## Positive-ion lipid profile of normal rat colon

Whole colon tissue from untreated control rats was analysed by reversed-phase LC-MS in positive-ion mode. This mode detects neutral lipids such as triacylglycerols, diacylglycerols and cholesteryl esters, along with lysophospholipids and sphingomyelins.

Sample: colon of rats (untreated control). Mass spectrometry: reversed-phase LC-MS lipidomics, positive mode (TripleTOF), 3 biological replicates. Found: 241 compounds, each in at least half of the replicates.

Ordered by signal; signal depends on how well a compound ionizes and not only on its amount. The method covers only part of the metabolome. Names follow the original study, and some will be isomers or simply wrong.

rank	name
1	TG 48:3
2	TG 46:2
3	TG 48:2
4	TG 42:1
5	TG 46:1
6	TG 54:4
7	TG 44:1
8	TG 54:3
9	TG 50:3
10	TG 44:2
11	TG 52:3
12	TG 42:2
13	TG 52:4
14	TG 46:3
15	TG 50:2
16	TG 54:5
17	TG 52:2
18	TG 48:1
19	TG 54:2
20	TG 50:4
21	PE 38:4
22	TG 40:0
23	TG 50:1
24	TG 42:0
25	TG 52:1
26	TG 40:1
27	TG 52:5
28	DG 36:2
29	LPC 18:0
30	DG 34:2
31	TG 46:0
32	TG 51:2
33	TG 54:1
34	TG 54:6
35	LPE 18:0
36	TG 48:0
37	DG 36:3
38	PC P-38:3
39	TG 56:3
40	DG 38:4
41	TG 51:3
42	TG 50:5
43	TG 56:5
44	TG 56:2
45	DG 30:2
46	TG 56:4
47	DG 30:1
48	TG 53:2
49	PE 36:1
50	PE 36:2
51	DG 32:1
52	TG 53:3
53	DG 36:1
54	TG 50:0
55	TG 56:7
56	TG 56:6
57	TG 52:6
58	PE 38:3
59	PE 40:6
60	LPC P-18:0 or LPC 18:1
61	TG 54:7
62	DG 32:2
63	DG 32:0
64	PE P-36:3
65	TG 52:0
66	TG 55:3
67	SM 40:2
68	DG 36:4
69	SM 42:1
70	TG 58:2
71	LPE 16:0
72	TG 51:1
73	TG 49:2
74	TG 55:2
75	TG 58:3
76	SM 42:2
77	TG 53:1
78	TG 56:1
79	TG 49:3
80	TG 56:8
81	TG 58:5
82	TG 58:7
83	DG 34:3
84	DG 38:5
85	DG 28:1
86	SM 34:2
87	DG 28:0
88	TG 49:1
89	TG 58:6
90	DG 34:0
91	SM 34:1
92	LPC 21:0
93	TG 53:4
94	DG 38:3
95	LPE 20:4
96	TG 58:8
97	TG 54:0
98	DG 40:4
99	TG 60:4
100	PE P-34:2
101	DG 30:0
102	DG 38:2
103	PC 34:0
104	PE P-38:2
105	DG 30:3
106	LPC 22:0
107	SM 36:2
108	TG 51:4
109	SM 37:1
110	LPC 16:0
111	TG 55:1
112	SM 39:1
113	TG 57:2
114	DG 40:5
115	TG 58:1
116	LPC 20:3
117	PC 42:10
118	SM 40:1
119	TG 55:4
120	PC 39:5
121	SM 36:1
122	LPC P-20:0
123	LPC 14:0
124	LPC 20:0
125	LPC 16:1
126	LPC 20:2
127	MG 18:1
128	PE 36:5
129	PC 42:4
130	PC 33:3
131	DG 32:3
132	SM 43:1
133	SM 34:0
134	LPC 15:0
135	LPC 22:4
136	TG 53:0
137	LPE 20:0
138	PC 42:7
139	DG 38:6
140	DG 40:6
141	SM 38:1
142	DG 28:2
143	LPE 20:1
144	LPC 22:1
145	TG 58:9
146	LPC 19:0
147	SM 41:1
148	SM 43:2
149	DG 36:5
150	LPE 17:0
151	MG 18:2
152	LPE 18:2
153	PC 35:5
154	TG 62:2
155	DG 35:2
156	DG 34:4
157	DG 36:0
158	TG 57:1
159	CE 20:5
160	TG 53:6
161	SM 44:2
162	TG 53:5
163	PS 38:6
164	PC 41:3
165	LPC 22:5
166	CE 24:1
167	SM 32:1
168	PE P-32:1
169	DG 26:1
170	LPE 15:0
171	LPE 22:6
172	TG 53:7
173	TG 49:0
174	TG 55:5
175	SM 37:2
176	PE 34:4
177	PE 38:7
178	PC 37:6
179	DG 33:1
180	TG 60:13
181	CE 18:2
182	CE 18:3
183	SM 30:1
184	SM 33:1
185	DG 37:1
186	CE 18:1
187	CE 20:2
188	CE 22:6
189	CE 20:4
190	DG 32:4
191	DG 37:2
192	DG 40:1
193	DG 40:3
194	TG 60:8
195	PE P-38:0
196	DG 33:2
197	CE 20:1
198	CE 20:3
199	LPE 21:0
200	PC 35:6
201	TG 60:7
202	TG 57:7
203	LPC 18:3
204	TG 56:0
205	DG 31:0
206	CE 22:4
207	LPC 22:2
208	SM 41:2
209	TG 60:9
210	LPC 23:0
211	TG 58:12
212	LPC 20:4
213	LPC 20:5
214	PC P-36:4
215	PC 42:11
216	DG 34:6
217	DG 35:3
218	LPC 17:1
219	DG 34:5
220	TG 60:10
221	PC 40:9
222	PC 38:7
223	DG 33:0
224	TG 62:13
225	DG 26:2
226	DG 36:6
227	PC P-44:4
228	TG 57:9
229	CE 16:0
230	TG 55:7
231	PC 46:5
232	DG 35:0
233	DG 28:3
234	DG 40:8
235	TG 62:15
236	CE 22:5
237	DG 42:3
238	CE 18:0
239	LPC 22:6
240	SM 32:2
241	SM 33:2

Triacylglycerols dominate the ranking, and many have relatively short total chain lengths (42–48 carbons), suggesting medium-chain fatty acids. Whole colon can carry adhering fat, which may contribute much of this triacylglycerol signal.